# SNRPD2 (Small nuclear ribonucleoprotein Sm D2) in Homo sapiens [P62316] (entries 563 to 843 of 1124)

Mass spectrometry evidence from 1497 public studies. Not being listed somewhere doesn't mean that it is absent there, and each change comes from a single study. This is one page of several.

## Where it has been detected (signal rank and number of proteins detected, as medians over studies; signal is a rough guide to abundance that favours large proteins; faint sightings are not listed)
  distal colon: rank 480 of 1600 (1 study)
  fibroblastic foci: rank 550 of 2000 (2 studies, 280 to 810)
  pericytes (Homo sapiens with Human immunodeficiency virus 1 with Severe acute respiratory syndrome coronavirus 2): rank 990 of 6500 (1 study)
  proximal colon: rank 480 of 1600 (1 study)
  ileum: rank 730 of 3500 (1 study)
  RD cells (Homo sapiens with Enterovirus A71): rank 630 of 2600 (1 study)
  colorectal tumor: rank 780 of 4000 (5 studies, 490 to 1400)
  MKN cells: rank 580 of 2200 (1 study)
  astrocytes (Homo sapiens with Severe acute respiratory syndrome coronavirus 2): rank 920 of 5600 (1 study)
  nasal epithelium ALI culture (Homo sapiens with Severe acute respiratory syndrome coronavirus 2): rank 810 of 4300 (1 study)
  cultured adipocytes: rank 960 of 6000 (1 study)
  breast tumor: rank 700 of 3200 (9 studies, middle half 600 to 750)
  A-498 cells: rank 910 of 5300 (2 studies, 660 to 1200)
  cardiac microtissue: rank 710 of 3300 (1 study)
  HBEC3-KT cells: rank 840 of 4600 (1 study)
  BeWo b30 cells: rank 790 of 4000 (1 study)
  triple-negative breast cancer cells: rank 600 of 2300 (1 study)
  blood neutrophils: rank 740 of 3500 (10 studies, middle half 620 to 850)
  A549-hACE2 cells: rank 1000 of 6700 (1 study)
  OCI-Ly1 cells: rank 1100 of 7900 (1 study)
  ovary: rank 760 of 3600 (2 studies, 730 to 800)
  pancreatic islets: rank 870 of 4700 (3 studies, 490 to 1500)
  pelvis: rank 940 of 5400 (1 study)
  PC-3 and PC-3M cells: rank 660 of 2600 (1 study)
  luminal progenitor cells: rank 980 of 5800 (1 study)
  cardiac organoids: rank 930 of 5200 (2 studies, 890 to 980)
  iPSC-derived skeletal muscle cells: rank 440 of 1200 (1 study)
  A549-hACE2 cells (Homo sapiens with Severe acute respiratory syndrome coronavirus 2): rank 1100 of 6700 (1 study)
  placental villi: rank 730 of 3200 (1 study)
  urothelial tumor cells: rank 790 of 3700 (1 study)
  intestinal organoid monolayers (Homo sapiens with microbial community): rank 1000 of 6300 (1 study)
  SQ20B cells: rank 740 of 3200 (1 study)
  HUVEC-CS cells: rank 1000 of 5900 (1 study)
  gastric tumor stroma: rank 510 of 1500 (1 study)
  breast: rank 850 of 4200 (4 studies, 400 to 1400)
  monocyte-derived macrophages: rank 920 of 5000 (8 studies, middle half 640 to 1200)
  cardiac fibroblasts: rank 740 of 3200 (2 studies, 500 to 970)
  differentiated neurons: rank 740 of 3200 (1 study)
  RT-112 cells: rank 660 of 2600 (2 studies, 12 to 1300)
  epidermis: rank 620 of 2200 (2 studies, 370 to 880)
  colon: rank 860 of 4300 (9 studies, middle half 690 to 1200)
  pericytes (Homo sapiens with Severe acute respiratory syndrome coronavirus 2): rank 1100 of 6500 (1 study)
  dermal fibroblasts: rank 960 of 5300 (10 studies, middle half 600 to 1000)
  iPSC-derived microglia: rank 910 of 4800 (4 studies, 610 to 1300)
  SW1990 cells: rank 1100 of 7000 (1 study)
  TT cells: rank 1200 of 8100 (1 study)
  NUGC cells: rank 630 of 2200 (1 study)
  synovial fibroblasts: rank 850 of 4100 (2 studies, 490 to 1200)
  WPMY-1 cells: rank 740 of 3100 (1 study)
  adipose-derived stem cells: rank 750 of 3100 (1 study)
  monocytes: rank 730 of 2900 (4 studies, 560 to 1500)
  hTERT-BJ-5ta fibroblasts: rank 650 of 2300 (1 study)
  AGS cells: rank 980 of 5300 (3 studies, 520 to 1400)
  NCI-H292 cells: rank 610 of 2000 (1 study)
  monocyte-derived dendritic cells: rank 620 of 2100 (1 study)
  QH cells: rank 810 of 3500 (1 study)
  92-1 cells: rank 740 of 2900 (1 study)
  RPE1 cells: rank 760 of 3000 (5 studies, 550 to 780)
  terminal ileum: rank 540 of 1500 (1 study)
  OE19 cells: rank 780 of 3200 (1 study)
  tumor-associated macrophages: rank 940 of 4700 (2 studies, 430 to 1400)
  trophectoderm stem cells: rank 760 of 3000 (1 study)
  naive B cells: rank 790 of 3300 (2 studies, 390 to 1200)
  air-liquid interface bronchial epithelial cultures (Homo sapiens with Rhinovirus C): rank 610 of 1900 (1 study)
  granulosa cells: rank 880 of 4000 (4 studies, 430 to 1300)
  kidney: rank 780 of 3100 (6 studies, 550 to 1800)
  endothelial cells: rank 720 of 2700 (2 studies, 450 to 1000)
  jejunal mucosa: rank 1100 of 6400 (1 study)
  dental pulp stem cells: rank 930 of 4400 (1 study)
  urinary bladder: rank 960 of 4600 (1 study)
  NCI-H1650 cells: rank 820 of 3300 (1 study)
  U-87 MG cells: rank 1000 of 5200 (4 studies, 700 to 1800)
  MNT-1 cells: rank 1100 of 5800 (2 studies, 460 to 1700)
  MCF7-TR cells: rank 800 of 3100 (1 study)
  placental villi (Homo sapiens with Zika virus): rank 810 of 3200 (1 study)
  pleura: rank 1100 of 5500 (1 study)
  KGN cells: rank 920 of 4100 (3 studies, 830 to 950)
  RMG-1 cells: rank 720 of 2500 (1 study)
  differentiated neural progenitor cells: rank 1100 of 5900 (1 study)
  skeletal muscle organoids: rank 440 of 920 (1 study)
  SiHa cells: rank 550 of 1400 (1 study)
  HLE-B3 cells: rank 990 of 4600 (1 study)
  LM3 cells: rank 1100 of 5300 (1 study)
  chorionic villus: rank 380 of 680 (1 study)
  bone marrow mesenchymal stem cells: rank 930 of 4000 (3 studies, 680 to 1500)
  monocytes (Homo sapiens with Zika virus): rank 790 of 2800 (1 study)
  skin-derived mast cells: rank 960 of 4100 (1 study)
  myotubes: rank 760 of 2500 (3 studies, 700 to 990)
  cerebellar cortex: rank 420 of 790 (1 study)
  naive pluripotent stem cells: rank 990 of 4300 (1 study)
  NCH82 cells: rank 770 of 2600 (1 study)
  olfactory mucosa: rank 870 of 3300 (1 study)
  midbrain organoids: rank 1000 of 4400 (2 studies, 940 to 1100)
  myocardium: rank 810 of 2800 (1 study)
  temporal cortex: rank 1100 of 5300 (1 study)
  peripheral blood mononuclear cells: rank 1200 of 6100 (4 studies, 460 to 1800)
  diffuse intrinsic pontine glioma cells: rank 780 of 2600 (1 study)
  cortical organoids: rank 1100 of 4800 (5 studies, 700 to 1400)
  limbal epithelial stem cells: rank 980 of 4100 (1 study)
  HFE cells: rank 630 of 1700 (1 study)
  bile duct: rank 1100 of 4600 (1 study)
  NCM460 cells: rank 570 of 1300 (1 study)
  alveoli: rank 580 of 1400 (1 study)
  urothelial cells: rank 1300 of 7500 (1 study)
  mature monocyte-derived dendritic cells (Homo sapiens with human herpesvirus 2): rank 960 of 3800 (1 study)
  nasal mucosa: rank 980 of 4000 (1 study)
  CD8+ T cell clones: rank 830 of 2800 (1 study)
  intervertebral disc (Homo sapiens with Mycobacterium tuberculosis): rank 580 of 1400 (1 study)
  Panc 10.05 cells: rank 1200 of 5500 (1 study)
  GP2d cells: rank 1200 of 6200 (1 study)
  skin: rank 890 of 3200 (12 studies, middle half 700 to 1200)
  786-O cells: rank 680 of 1900 (2 studies, 500 to 870)
  UM-UC-3 cells: rank 1000 of 4100 (2 studies, 410 to 1600)
  3D bone model: rank 920 of 3300 (1 study)
  urothelial cells (Homo sapiens with BK polyomavirus): rank 1400 of 7500 (1 study)
  NCI-H838 cells: rank 900 of 3100 (1 study)
  UPMD2 cells: rank 910 of 3200 (1 study)
  bronchial epithelial cells (Homo sapiens with Severe acute respiratory syndrome coronavirus 2): rank 1200 of 5400 (1 study)
  myoblasts (Homo sapiens with Zika virus): rank 930 of 3300 (1 study)
  UMRC-2 cells: rank 790 of 2400 (1 study)
  HCA2 fibroblasts: rank 720 of 2000 (1 study)
  bone marrow mesenchymal progenitor cells: rank 960 of 3500 (1 study)
  HFF-1 cells (Homo sapiens with Human betaherpesvirus 5): rank 1200 of 5100 (1 study)
  lymph node: rank 740 of 2000 (1 study)
  coronary artery smooth muscle cells: rank 990 of 3600 (2 studies, 930 to 1100)
  iPSC-derived macrophages: rank 1100 of 4500 (4 studies, 700 to 1600)
  renal proximal tubular epithelial cells: rank 1500 of 7500 (1 study)
  medulla-derived Silk-Ovarioids: rank 400 of 580 (1 study)
  BPH1 cells: rank 670 of 1600 (1 study)
  bronchial epithelial cells (Homo sapiens with Severe acute respiratory syndrome-related coronavirus): rank 1200 of 5400 (1 study)
  germinal vesicle oocytes: rank 1300 of 6000 (1 study)
  breast lobules: rank 510 of 900 (1 study)
  lateral ganglionic eminence: rank 470 of 770 (1 study)
  myoblasts: rank 880 of 2700 (2 studies, 870 to 900)
  renal proximal tubular epithelial cells (Homo sapiens with BK polyomavirus): rank 1500 of 7500 (1 study)
  cortical neurons: rank 800 of 2200 (1 study)
  sputum: rank 740 of 1800 (1 study)
  carotid atherosclerotic plaque: rank 1100 of 4400 (1 study)
  urothelial tumoroids: rank 1100 of 3800 (1 study)
  meninges: rank 910 of 2800 (2 studies, 350 to 1500)
  SCC61 cells: rank 1000 of 3300 (1 study)
  cancer-associated fibroblasts: rank 1400 of 6700 (2 studies, 700 to 2200)
  endometrium: rank 1100 of 4000 (1 study)
  dermal microvascular endothelial cells: rank 1400 of 6700 (2 studies, 1100 to 1800)
  2-cell embryo: rank 1400 of 6100 (1 study)
  SW480 and SW620 cells: rank 1100 of 3700 (1 study)
  HFF-1 cells (Homo sapiens with Monkeypox virus): rank 980 of 3000 (1 study)
  liver: rank 1200 of 4700 (19 studies, middle half 1000 to 1500)
  internal thoracic artery endothelial cells: rank 980 of 3000 (1 study)
  HEK293T cells (Homo sapiens with Human immunodeficiency virus 2): rank 510 of 810 (1 study)
  cerebral cortex: rank 1200 of 4600 (6 studies, 270 to 1900)
  glomeruli: rank 740 of 1600 (3 studies, 140 to 890)
  adipocytes: rank 1100 of 3700 (2 studies, 1000 to 1300)
  bone marrow stromal stem cells: rank 1100 of 3700 (1 study)
  coronary artery: rank 550 of 880 (1 study)
  Tig120 fibroblasts: rank 1100 of 3500 (1 study)
  SU-DIPGXIII cells: rank 950 of 2600 (1 study)
  menstrual blood-derived mesenchymal stem cells: rank 670 of 1300 (1 study)
  synovial membrane: rank 1600 of 7000 (1 study)
  ACH-3P cells: rank 960 of 2600 (1 study)
  intestine: rank 880 of 2200 (1 study)
  right atrial appendage: rank 1200 of 3900 (1 study)
  meibomian gland carcinoma cells: rank 1200 of 3800 (1 study)
  testis: rank 1400 of 5700 (1 study)
  THP-1 macrophages (Homo sapiens with Vaccinia virus): rank 1600 of 7200 (1 study)
  HBLAK cells: rank 950 of 2400 (1 study)
  NP/inner annulus fibrosus: rank 620 of 990 (1 study)
  glomerulus: rank 840 of 1900 (3 studies, 830 to 1100)
  skeletal muscle myotubes: rank 1100 of 3400 (2 studies, 900 to 1400)
  SUIT-2.028 cells: rank 820 of 1700 (1 study)
  CHME3 cells: rank 1200 of 3800 (1 study)
  meningioma: rank 910 of 2100 (1 study)
  bladder cancer cell lines: rank 1400 of 4900 (1 study)
  lymphoblastoid cells: rank 1200 of 3600 (2 studies, 880 to 1500)
  drain fluid: rank 760 of 1500 (1 study)
  uterine fluid: rank 980 of 2400 (1 study)
  heart: rank 1200 of 3500 (4 studies, 620 to 1700)
  paraganglioma: rank 1200 of 3500 (1 study)
  OSU-CLL cells: rank 580 of 840 (1 study)
  hepatocytes: rank 1200 of 3500 (7 studies, 870 to 1900)
  intestinal epithelial cell monolayers: rank 1500 of 5500 (1 study)
  colon mucosa: rank 1200 of 3700 (4 studies, 660 to 1600)
  fibroblasts (Homo sapiens with Murine respirovirus): rank 1700 of 7300 (1 study)
  ovarian clear cell carcinoma cells: rank 1600 of 6100 (1 study)
  olfactory bulb: rank 1200 of 3300 (1 study)
  liver spheroids: rank 1200 of 3700 (2 studies, 960 to 1500)
  Patu-T cells: rank 1100 of 2800 (1 study)
  pelvis bone marrow: rank 1500 of 5500 (1 study)
  cytotrophoblast progenitor cells: rank 1100 of 2900 (1 study)
  B cells: rank 1100 of 2900 (3 studies, 830 to 1400)
  tumor interstitial fluid: rank 980 of 2200 (1 study)
  prostate tumor xenograft: rank 800 of 1500 (1 study)
  sonicate fluid: rank 1100 of 2700 (1 study)
  tubulointerstitium: rank 750 of 1300 (1 study)
  esophageal epithelium: rank 1000 of 2500 (1 study)
  kidney cortex: rank 1200 of 3100 (3 studies, 540 to 1400)
  LM2 cells: rank 1800 of 7400 (1 study)
  exocrine pancreas parenchyma: rank 1100 of 2500 (1 study)
  pancreas: rank 1100 of 2600 (5 studies, 350 to 1300)
  RERF-LC-KJ cells: rank 1200 of 3300 (1 study)
  aortic valve: rank 1300 of 3800 (1 study)
  colon submucosa/wall: rank 1200 of 3000 (1 study)
  organotypic epidermis: rank 1800 of 6700 (1 study)
  MDA-MB-435 cells: rank 990 of 2000 (1 study)
  pancreatic tumor epithelium: rank 1200 of 3200 (1 study)
  HepaRG cells: rank 1000 of 2200 (3 studies, 1000 to 1300)
  A549 cells (Homo sapiens with Influenza B virus): rank 1700 of 5300 (1 study)
  saliva: rank 790 of 1200 (1 study)
  UPMM3 cells: rank 1300 of 3200 (1 study)
  gingiva: rank 870 of 1400 (1 study)
  placenta: rank 1000 of 2000 (2 studies, 790 to 1300)
  3D intestinal model (Homo sapiens with Entamoeba histolytica): rank 820 of 1200 (1 study)
  right atrium: rank 1700 of 5200 (2 studies)
  circulating osteoprogenitor cells: rank 1200 of 2900 (1 study)
  intervertebral disc: rank 870 of 1400 (1 study)
  bile: rank 1000 of 2000 (2 studies, 790 to 1300)
  subcutaneous adipose tissue: rank 1500 of 3900 (2 studies, 1400 to 1500)
  MDA-MB-231-LM2 cells: rank 1800 of 5600 (1 study)
  HFFF-TERT fibroblasts (Homo sapiens with human cytomegalovirus): rank 1800 of 5800 (1 study)
  liver microtissues: rank 870 of 1300 (1 study)
  vertebra bone marrow: rank 1800 of 5400 (1 study)
  outer annulus fibrosus: rank 950 of 1500 (1 study)
  femoral artery: rank 1500 of 3600 (1 study)
  entorhinal cortex: rank 1700 of 4800 (1 study)
  prostate: rank 1300 of 2500 (3 studies, 550 to 1700)
  skeletal muscle: rank 1400 of 3000 (5 studies, 950 to 1600)
  adrenal gland: rank 2000 of 6300 (3 studies, 200 to 2200)
  ABC-1 cells: rank 1500 of 3300 (1 study)
  cerebellum: rank 1600 of 3700 (5 studies, 690 to 2000)
  VM-Cub-1 cells: rank 1200 of 2400 (1 study)
  stem cell-derived cerebral organoids: rank 1900 of 5600 (1 study)
  motor cortex: rank 1400 of 3000 (1 study)
  thyroid: rank 1200 of 2000 (2 studies, 900 to 1400)
  sensorimotor cortex: rank 1500 of 3200 (1 study)
  iris: rank 1400 of 2800 (1 study)
  chorionic villi: rank 1000 of 1500 (1 study)
  skull bone marrow: rank 1700 of 4300 (1 study)
  HFFF2 cells (Homo sapiens with Human betaherpesvirus 5): rank 2200 of 6800 (1 study)
  adrenal medulla: rank 1300 of 2400 (1 study)
  visceral adipose tissue: rank 1300 of 2300 (1 study)
  brain: rank 1900 of 4900 (4 studies, 680 to 2100)
  SW1710 cells: rank 1400 of 2500 (1 study)
  middle temporal gyrus: rank 1500 of 3200 (1 study)
  HFFF2 cells: rank 2200 of 6700 (1 study)
  metastatic pancreatic ductal adenocarcinoma tumor: rank 2300 of 7000 (1 study)
  heart left ventricle: rank 2300 of 6800 (2 studies, 1400 to 3100)
  iPSC-derived retinal pigment epithelium: rank 2400 of 7600 (1 study)
  trigeminal ganglion: rank 1300 of 2300 (1 study)
  tear fluid: rank 1500 of 3100 (4 studies, 790 to 1700)
  left atrium: rank 2000 of 5300 (1 study)
  prefrontal cortex: rank 2600 of 8500 (1 study)
  cholangiocytes: rank 2400 of 7500 (1 study)
  muscle-tendon tissue: rank 1500 of 3000 (1 study)
  UPMM2 cells: rank 1500 of 3000 (1 study)
  brainstem: rank 1800 of 4000 (1 study)
  occipital cortex: rank 1800 of 3800 (1 study)
  premotor cortex: rank 1700 of 3700 (1 study)
  WI-38 cells: rank 1400 of 2500 (1 study)
  anus: rank 1500 of 2600 (1 study)
  frontal cortex: rank 1900 of 4100 (3 studies, 380 to 2600)
  dorsolateral prefrontal cortex: rank 1500 of 2800 (1 study)
  amnion: rank 1300 of 2100 (1 study)
  kidney tubulointerstitium: rank 2400 of 6800 (1 study)
  TIG-3 cells: rank 2400 of 6700 (1 study)
  CA1 region of hippocampus: rank 2200 of 5300 (1 study)
  patient-derived tumoroids: rank 2400 of 6600 (1 study)
  hepatocyte spheroids: rank 1700 of 3200 (3 studies, 1500 to 1800)
  MO3.13 cells: rank 1400 of 2000 (3 studies, 180 to 1900)
  left ventricle: rank 2200 of 5000 (5 studies, 1800 to 2600)
  perirhinal cortex: rank 2200 of 4900 (1 study)
  interventricular septum: rank 2300 of 5400 (1 study)
  sperm: rank 2200 of 4500 (4 studies, 1700 to 4300)
  mitral valve: rank 1800 of 3000 (1 study)
  substantia nigra: rank 2300 of 5000 (2 studies, 1900 to 2700)
  thrombus: rank 1600 of 2300 (1 study)
  brown adipocytes: rank 1800 of 3100 (1 study)
  hippocampus: rank 2200 of 4200 (3 studies, 2100 to 2800)
  left ventricle myocardium: rank 1900 of 2800 (1 study)
  temporal artery: rank 2400 of 4200 (1 study)
  soleus muscle: rank 2600 of 4700 (2 studies, 1800 to 3400)
  white matter: rank 2400 of 3600 (3 studies, 790 to 3000)